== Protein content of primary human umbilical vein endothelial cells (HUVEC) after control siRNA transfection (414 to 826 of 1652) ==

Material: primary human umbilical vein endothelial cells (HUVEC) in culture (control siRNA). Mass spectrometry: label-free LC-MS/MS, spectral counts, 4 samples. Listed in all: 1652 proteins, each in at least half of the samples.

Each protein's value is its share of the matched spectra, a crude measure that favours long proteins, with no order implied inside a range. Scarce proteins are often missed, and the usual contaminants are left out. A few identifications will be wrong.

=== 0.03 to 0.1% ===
gene	name
AARS1	Alanine--tRNA ligase, cytoplasmic
ABCD3	ATP-binding cassette sub-family D member 3
ABCF1	ATP-binding cassette sub-family F member 1
ACAA2	3-ketoacyl-CoA thiolase, mitochondrial
ACAT1	Acetyl-CoA acetyltransferase, mitochondrial
ACOT7	Cytosolic acyl coenzyme A thioester hydrolase
ACOT9	Acyl-coenzyme A thioesterase 9, mitochondrial
ACTR1A	Alpha-centractin
AIFM1	Apoptosis-inducing factor 1, mitochondrial
AK2	Adenylate kinase 2, mitochondrial
AK3	GTP:AMP phosphotransferase AK3, mitochondrial
ALDOC	Fructose-bisphosphate aldolase C
ALYREF	THO complex subunit 4
ANO10	Anoctamin-10
ANXA4	Annexin A4
AP1B1	AP-1 complex subunit beta-1
AP2A1	AP-2 complex subunit alpha-1
AP2A2	AP-2 complex subunit alpha-2
AP2M1	AP-2 complex subunit mu
AP3D1	AP-3 complex subunit delta-1
APEX1	DNA repair nuclease/redox regulator APEX1
ARCN1	Coatomer subunit delta
ARF1	ADP-ribosylation factor 1
ARHGAP17	Rho GTPase-activating protein 17
ARL6IP5	PRA1 family protein 3
ARPC4	Actin-related protein 2/3 complex subunit 4
ATP5F1C	ATP synthase F(1) complex subunit gamma, mitochondrial
ATP5PD	ATP synthase peripheral stalk subunit d, mitochondrial
ATP5PF	ATP synthase peripheral stalk subunit F6, mitochondrial
ATP5PO	ATP synthase peripheral stalk subunit OSCP, mitochondrial
ATP6V0D1	V-type proton ATPase subunit d 1
ATP6V1B2	V-type proton ATPase subunit B, brain isoform
ATP6V1E1	V-type proton ATPase subunit E 1
ATP6V1G1	V-type proton ATPase subunit G 1
BCAP31	B-cell receptor-associated protein 31
BID	BH3-interacting domain death agonist
BLVRB	Flavin reductase (NADPH)
BSG	Basigin
BTF3	Transcription factor BTF3
BZW1	eIF5-mimic protein 2
CAD	Multifunctional protein CAD
CAPRIN1	Caprin-1
CAPZA2	F-actin-capping protein subunit alpha-2
CAV1	Caveolin-1
CBR1	Carbonyl reductase [NADPH] 1
CCAR2	Cell cycle and apoptosis regulator protein 2
CCDC47	PAT complex subunit CCDC47
CD109	CD109 antigen
CD44	CD44 antigen
CDC37	Hsp90 co-chaperone Cdc37
CDC42	Cell division control protein 42 homolog
CDH5	Cadherin-5
CDKN2A	Cyclin-dependent kinase inhibitor 2A
CHCHD3	MICOS complex subunit MIC19
CHP1	Calcineurin B homologous protein 1
CLPTM1	Putative lipid scramblase CLPTM1
CNDP2	Cytosolic non-specific dipeptidase
CNN2	Calponin-2
CNPY2	Protein canopy homolog 2
COL18A1	Collagen alpha-1(XVIII) chain
COLGALT1	Procollagen galactosyltransferase 1
COPE	Coatomer subunit epsilon
COPG1	Coatomer subunit gamma-1
COPS4	COP9 signalosome complex subunit 4
COPS5	COP9 signalosome complex subunit 5
CORO1C	Coronin-1C
COX4I1	Cytochrome c oxidase subunit 4 isoform 1, mitochondrial
COX5B	Cytochrome c oxidase subunit 5B, mitochondrial
CSE1L	Exportin-2
CSNK2A1	Casein kinase II subunit alpha
CUL4B	Cullin-4B
CYB5B	Cytochrome b5 type B
DDAH2	Putative hydrolase DDAH2
DDB1	DNA damage-binding protein 1
DDRGK1	DDRGK domain-containing protein 1
DDX17	Probable ATP-dependent RNA helicase DDX17
DDX21	Nucleolar RNA helicase 2
DDX5	Probable ATP-dependent RNA helicase DDX5
DECR1	2,4-dienoyl-CoA reductase [(3E)-enoyl-CoA-producing], mitochondrial
DHX15	ATP-dependent RNA helicase DHX15
DLAT	Dihydrolipoyllysine-residue acetyltransferase component of pyruvate dehydrogenase complex, mitochondrial
DNAJB11	DnaJ homolog subfamily B member 11
DNAJC10	DnaJ homolog subfamily C member 10
DNAJC13	DnaJ homolog subfamily C member 13
DNASE1L1	Deoxyribonuclease-1-like 1
DNM1L	Dynamin-1-like protein
DPP3	Dipeptidyl peptidase 3
DST	Dystonin
DYNC1LI1	Cytoplasmic dynein 1 light intermediate chain 1
DYSF	Dysferlin
ECH1	Delta(3,5)-Delta(2,4)-dienoyl-CoA isomerase, mitochondrial
ECI2	Enoyl-CoA delta isomerase 2
EEF1B2	Elongation factor 1-beta
EFHD2	EF-hand domain-containing protein D2
EHD4	EH domain-containing protein 4
EIF2S2	Eukaryotic translation initiation factor 2 subunit 2
EIF2S3	Eukaryotic translation initiation factor 2 subunit 3
EIF3A	Eukaryotic translation initiation factor 3 subunit A
EIF3C	Eukaryotic translation initiation factor 3 subunit C
EIF3D	Eukaryotic translation initiation factor 3 subunit D
EIF3L	Eukaryotic translation initiation factor 3 subunit L
EIF4G2	Eukaryotic translation initiation factor 4 gamma 2
EIF5A	Eukaryotic translation initiation factor 5A-1
EIF5B	Eukaryotic translation initiation factor 5B
EIF6	Eukaryotic translation initiation factor 6
ENG	Endoglin
EPS15L1	Epidermal growth factor receptor substrate 15-like 1
ERLIN2	Erlin-2
ERP44	Endoplasmic reticulum resident protein 44
ETF1	Eukaryotic peptide chain release factor subunit 1
FARSA	Phenylalanine--tRNA ligase alpha subunit
FIS1	Mitochondrial fission 1 protein
FKBP1A	Peptidyl-prolyl cis-trans isomerase FKBP1A
FNDC3B	Fibronectin type III domain-containing protein 3B
FTL	Ferritin light chain
FTSJ3	pre-rRNA 2'-O-ribose RNA methyltransferase FTSJ3
FUBP1	Far upstream element-binding protein 1
FUS	RNA-binding protein FUS
G6PD	Glucose-6-phosphate 1-dehydrogenase
GBE1	1,4-alpha-glucan-branching enzyme
GFPT1	Glutamine--fructose-6-phosphate aminotransferase [isomerizing] 1
GLRX3	Glutaredoxin-3
GNA11	Guanine nucleotide-binding protein subunit alpha-11
GNAI3	Guanine nucleotide-binding protein G(i) subunit alpha-3
GNAS	Guanine nucleotide-binding protein G(s) subunit alpha isoforms short
GORASP2	Golgi reassembly-stacking protein 2
GPX1	Glutathione peroxidase 1
GRPEL1	GrpE protein homolog 1, mitochondrial
H1-4	Histone H1.4
H3-3A	Histone H3.3
HACD3	Very-long-chain (3R)-3-hydroxyacyl-CoA dehydratase 3
HCLS1	Hematopoietic lineage cell-specific protein
HDGF	Hepatoma-derived growth factor
HEXB	Beta-hexosaminidase subunit beta
HLA-A	HLA class I histocompatibility antigen, A alpha chain
HMGA1	High mobility group protein HMG-I/HMG-Y
HMGA2	High mobility group protein HMGI-C
HMGB1	High mobility group protein B1
HMOX1	Heme oxygenase 1
HNRNPD	Heterogeneous nuclear ribonucleoprotein D0
HNRNPH1	Heterogeneous nuclear ribonucleoprotein H
HNRNPH3	Heterogeneous nuclear ribonucleoprotein H3
HNRNPUL2	Heterogeneous nuclear ribonucleoprotein U-like protein 2
HP1BP3	Heterochromatin protein 1-binding protein 3
HSD17B12	Very-long-chain 3-oxoacyl-CoA reductase
HSD17B4	Peroxisomal multifunctional enzyme type 2
HUWE1	E3 ubiquitin-protein ligase HUWE1
IARS2	Isoleucine--tRNA ligase, mitochondrial
IDH1	Isocitrate dehydrogenase [NADP] cytoplasmic
IFITM3	Interferon-induced transmembrane protein 3
IGF2BP1	Insulin-like growth factor 2 mRNA-binding protein 1
IGF2BP2	Insulin-like growth factor 2 mRNA-binding protein 2
IL6ST	Interleukin-6 receptor subunit beta
IMPDH2	Inosine-5'-monophosphate dehydrogenase 2
INF2	Inverted formin-2
IPO5	Importin-5
IPO7	Importin-7
JAK1	Tyrosine-protein kinase JAK1
KRT19	Keratin, type I cytoskeletal 19
LAMB1	Laminin subunit beta-1
LAMP1	Lysosome-associated membrane glycoprotein 1
LAP3	Cytosol aminopeptidase
LIMA1	LIM domain and actin-binding protein 1
LMAN1	Protein ERGIC-53
LMNB2	Lamin-B2
LONP1	Lon protease homolog, mitochondrial
LRRC59	Leucine-rich repeat-containing protein 59
LTA4H	Leukotriene A-4 hydrolase
LUZP1	Leucine zipper protein 1
M6PR	Cation-dependent mannose-6-phosphate receptor
MAPK1	Mitogen-activated protein kinase 1
MAPRE1	Microtubule-associated protein RP/EB family member 1
MAT2A	S-adenosylmethionine synthase isoform type-2
MAVS	Mitochondrial antiviral-signaling protein
MDH1	Malate dehydrogenase, cytoplasmic
MMRN1	Multimerin-1
MMRN2	Multimerin-2
MRPS31	Small ribosomal subunit protein mS31
MT-CO2	Cytochrome c oxidase subunit 2
MTDH	Protein LYRIC
MTHFD1	C-1-tetrahydrofolate synthase, cytoplasmic
MXRA7	Matrix-remodeling-associated protein 7
MYADM	Myeloid-associated differentiation marker
MYH10	Myosin-10
MYO6	Unconventional myosin-VI
NACA	Nascent polypeptide-associated complex subunit alpha
NAGK	N-acetyl-D-glucosamine kinase
NAP1L1	Nucleosome assembly protein 1-like 1
NAP1L4	Nucleosome assembly protein 1-like 4
NAPA	Alpha-soluble NSF attachment protein
NCLN	BOS complex subunit NCLN
NDUFA9	NADH dehydrogenase [ubiquinone] 1 alpha subcomplex subunit 9, mitochondrial
NDUFS3	NADH dehydrogenase [ubiquinone] iron-sulfur protein 3, mitochondrial
NDUFV2	NADH dehydrogenase [ubiquinone] flavoprotein 2, mitochondrial
NIBAN2	Protein Niban 2
NME2	Nucleoside diphosphate kinase B
NNT	NAD(P) transhydrogenase, mitochondrial
NOMO2	BOS complex subunit NOMO2
NOP58	Nucleolar protein 58
NOS3	Nitric oxide synthase 3
NQO1	NAD(P)H dehydrogenase [quinone] 1
NSDHL	Sterol-4-alpha-carboxylate 3-dehydrogenase, decarboxylating
NSUN2	RNA cytosine C(5)-methyltransferase NSUN2
NT5E	5'-nucleotidase
NUCB1	Nucleobindin-1
NUCB2	Nucleobindin-2
NUP155	Nuclear pore complex protein Nup155
OAT	Ornithine aminotransferase, mitochondrial
P4HA1	Prolyl 4-hydroxylase subunit alpha-1
PAFAH1B1	Platelet-activating factor acetylhydrolase IB subunit beta
PARP4	Protein mono-ADP-ribosyltransferase PARP4
PARVA	Alpha-parvin
PDCD11	Protein RRP5 homolog
PDLIM5	PDZ and LIM domain protein 5
PEA15	Astrocytic phosphoprotein PEA-15
PELP1	Proline-, glutamic acid- and leucine-rich protein 1
PGRMC2	Membrane-associated progesterone receptor component 2
PLAA	Phospholipase A-2-activating protein
PLOD3	Multifunctional procollagen lysine hydroxylase and glycosyltransferase LH3
PNPLA6	Patatin-like phospholipase domain-containing protein 6
PON2	Serum paraoxonase/arylesterase 2
PPA1	Inorganic pyrophosphatase
PPFIBP1	Liprin-beta-1
PPM1F	Protein phosphatase 1F
PPP1R14B	Protein phosphatase 1 regulatory subunit 14B
PPP2R1A	Serine/threonine-protein phosphatase 2A 65 kDa regulatory subunit A alpha isoform
PRCP	Lysosomal Pro-X carboxypeptidase
PRDX2	Peroxiredoxin-2
PRDX3	Thioredoxin-dependent peroxide reductase, mitochondrial
PRKAR1A	cAMP-dependent protein kinase type I-alpha regulatory subunit
PRKAR2A	cAMP-dependent protein kinase type II-alpha regulatory subunit
PRMT1	Protein arginine N-methyltransferase 1
PRPF19	Pre-mRNA-processing factor 19
PSAT1	Phosphoserine aminotransferase
PSMA1	Proteasome subunit alpha type-1
PSMA2	Proteasome subunit alpha type-2
PSMA6	Proteasome subunit alpha type-6
PSMA7	Proteasome subunit alpha type-7
PSMB2	Proteasome subunit beta type-2
PSMB3	Proteasome subunit beta type-3
PSMB5	Proteasome subunit beta type-5
PSMC1	26S proteasome regulatory subunit 4
PSMC4	26S proteasome regulatory subunit 6B
PSMC5	26S proteasome regulatory subunit 8
PSMC6	26S proteasome regulatory subunit 10B
PSMD4	26S proteasome non-ATPase regulatory subunit 4
PSMD5	26S proteasome non-ATPase regulatory subunit 5
PSMD6	26S proteasome non-ATPase regulatory subunit 6
PSME1	Proteasome activator complex subunit 1
PSME2	Proteasome activator complex subunit 2
PTBP1	Polypyrimidine tract-binding protein 1
PTGR1	Prostaglandin reductase 1
PTRH2	Peptidyl-tRNA hydrolase 2, mitochondrial
PYGB	Glycogen phosphorylase, brain form
RAB10	Ras-related protein Rab-10
RAB1B	Ras-related protein Rab-1B
RAB2A	Ras-related protein Rab-2A
RAD23B	UV excision repair protein RAD23 homolog B
RAN	GTP-binding nuclear protein Ran
RANBP2	E3 SUMO-protein ligase RanBP2
RANGAP1	Ran GTPase-activating protein 1
RASIP1	Ras-interacting protein 1
RBM8A	RNA-binding protein 8A
RBMX	RNA-binding motif protein, X chromosome
RCN2	Reticulocalbin-2
RCN3	Reticulocalbin-3
RER1	Protein RER1
RHOC	Rho-related GTP-binding protein RhoC
RHOG	Rho-related GTP-binding protein RhoG
RNH1	Ribonuclease inhibitor
RO60	RNA-binding protein RO60
RPL10	Large ribosomal subunit protein uL16
RPL10A	Large ribosomal subunit protein uL1
RPL11	Large ribosomal subunit protein uL5
RPL12	Large ribosomal subunit protein uL11
RPL13	Large ribosomal subunit protein eL13
RPL13A	Large ribosomal subunit protein uL13
RPL15	Large ribosomal subunit protein eL15
RPL17	Large ribosomal subunit protein uL22
RPL18	Large ribosomal subunit protein eL18
RPL23	Large ribosomal subunit protein uL14
RPL23A	Large ribosomal subunit protein uL23
RPL27	Large ribosomal subunit protein eL27
RPL35	Large ribosomal subunit protein uL29
RPL38	Large ribosomal subunit protein eL38
RPS18	Small ribosomal subunit protein uS13
RPS25	Small ribosomal subunit protein eS25
RPS26	Small ribosomal subunit protein eS26
RPS5	Small ribosomal subunit protein uS7
RPS6	Small ribosomal subunit protein eS6
RPS7	Small ribosomal subunit protein eS7
RRAS	Ras-related protein R-Ras
RTRAF	RNA transcription, translation and transport factor protein
RUVBL1	RuvB-like 1
SAFB	Scaffold attachment factor B1
SCAMP3	Secretory carrier-associated membrane protein 3
SCARB2	Lysosome membrane protein 2
SCFD1	Sec1 family domain-containing protein 1
SCP2	Sterol carrier protein 2
SEC13	Protein SEC13 homolog
SEC23A	Protein transport protein Sec23A
SEC24C	Protein transport protein Sec24C
SEC31A	Protein transport protein Sec31A
SEPTIN7	Septin-7
SERPINB6	Serpin B6
SERPINB9	Serpin B9
SET	Protein SET
SF1	Splicing factor 1
SF3B2	Splicing factor 3B subunit 2
SH3BGRL3	SH3 domain-binding glutamic acid-rich-like protein 3
SHMT2	Serine hydroxymethyltransferase, mitochondrial
SLC16A3	Monocarboxylate transporter 4
SLC25A13	Electrogenic aspartate/glutamate antiporter SLC25A13, mitochondrial
SLC25A24	Mitochondrial adenyl nucleotide antiporter SLC25A24
SLC25A5	ADP/ATP translocase 2
SMAP	Small acidic protein
SNCA	Alpha-synuclein
SNRNP200	U5 small nuclear ribonucleoprotein 200 kDa helicase
SNRPF	Small nuclear ribonucleoprotein F
SRM	Spermidine synthase
SRP72	Signal recognition particle subunit SRP72
SRPRA	Signal recognition particle receptor subunit alpha
SRPRB	Signal recognition particle receptor subunit beta
SRRM2	Serine/arginine repetitive matrix protein 2
SSR1	Translocon-associated protein subunit alpha
SSR4	Translocon-associated protein subunit delta
ST13	Hsc70-interacting protein
STRAP	Serine-threonine kinase receptor-associated protein
STX7	Syntaxin-7
SUCLG2	Succinate--CoA ligase [GDP-forming] subunit beta, mitochondrial
SUGT1	Protein SGT1 homolog
SURF4	Surfeit locus protein 4
SYNPO	Synaptopodin
TAP1	Antigen peptide transporter 1
TARS1	Threonine--tRNA ligase 1, cytoplasmic
TMED10	Transmembrane emp24 domain-containing protein 10
TMED9	Transmembrane emp24 domain-containing protein 9
TMEM165	Putative divalent cation/proton antiporter TMEM165
TMPO	Lamina-associated polypeptide 2, isoforms beta/gamma
TMX3	Protein disulfide-isomerase TMX3
TNPO1	Transportin-1
TOMM22	Mitochondrial import receptor subunit TOM22 homolog
TOMM40	Mitochondrial import receptor subunit TOM40 homolog
TOR1AIP1	Torsin-1A-interacting protein 1
TPM1	Tropomyosin alpha-1 chain
TPM3	Tropomyosin alpha-3 chain
TRAP1	Heat shock protein 75 kDa, mitochondrial
TRIM25	E3 ubiquitin/ISG15 ligase TRIM25
TUBB2A	Tubulin beta-2A chain
TWF1	Twinfilin-1
TWF2	Twinfilin-2
TXN	Thioredoxin
TXNL1	Thioredoxin-like protein 1
UBE2L3	Ubiquitin-conjugating enzyme E2 L3
UGDH	UDP-glucose 6-dehydrogenase
UGP2	UTP--glucose-1-phosphate uridylyltransferase
UPF1	Regulator of nonsense transcripts 1
UQCRC1	Cytochrome b-c1 complex subunit 1, mitochondrial
USO1	General vesicular transport factor p115
USP14	Ubiquitin carboxyl-terminal hydrolase 14
USP5	Ubiquitin carboxyl-terminal hydrolase 5
VAMP2	Vesicle-associated membrane protein 2
VAPA	Vesicle-associated membrane protein-associated protein A
VPS26A	Vacuolar protein sorting-associated protein 26A
VPS35	Vacuolar protein sorting-associated protein 35
XPO1	Exportin-1
YARS1	Tyrosine--tRNA ligase, cytoplasmic
YES1	Tyrosine-protein kinase Yes
YWHAG	14-3-3 protein gamma
ZC3HAV1	Zinc finger CCCH-type antiviral protein 1
ZNF185	Zinc finger protein 185

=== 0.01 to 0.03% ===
gene	protein
ACAA1	3-ketoacyl-CoA thiolase, peroxisomal
ACO1	Cytoplasmic aconitate hydratase
ANXA7	Annexin A7
BANF1	Barrier-to-autointegration factor
BCL2L13	Bcl-2-like protein 13
CAST	Calpastatin
CSTB	Cystatin-B
DAB2	Disabled homolog 2
ERGIC1	Endoplasmic reticulum-Golgi intermediate compartment protein 1
EWSR1	RNA-binding protein EWS
FLOT1	Flotillin-1
GJA1	Gap junction alpha-1 protein
HHIP	Hedgehog-interacting protein
IKBIP	Inhibitor of nuclear factor kappa-B kinase-interacting protein
JPT1	Jupiter microtubule associated homolog 1
LAMC1	Laminin subunit gamma-1
MYO5A	Unconventional myosin-Va
NUTF2	Nuclear transport factor 2
OLA1	Obg-like ATPase 1
PDAP1	28 kDa heat- and acid-stable phosphoprotein
PDLIM1	PDZ and LIM domain protein 1
PGLS	6-phosphogluconolactonase
PGM3	Phosphoacetylglucosamine mutase
PMPCB	Mitochondrial-processing peptidase subunit beta
PNPT1	Polyribonucleotide nucleotidyltransferase 1, mitochondrial
PSMB1	Proteasome subunit beta type-1
PTMA	Prothymosin alpha
RAB32	Ras-related protein Rab-32
RAB6A	Ras-related protein Rab-6A
RAI14	Ankycorbin
RDH11	Retinol dehydrogenase 11
RPL21	Large ribosomal subunit protein eL21
SF3A3	Splicing factor 3A subunit 3
SNCG	Gamma-synuclein
STAT3	Signal transducer and activator of transcription 3
STK24	Serine/threonine-protein kinase 24
TNKS1BP1	182 kDa tankyrase-1-binding protein
TPP2	Tripeptidyl-peptidase 2
TUBB3	Tubulin beta-3 chain
TXNDC12	Thioredoxin domain-containing protein 12
UBA2	SUMO-activating enzyme subunit 2
YLPM1	YLP motif-containing protein 1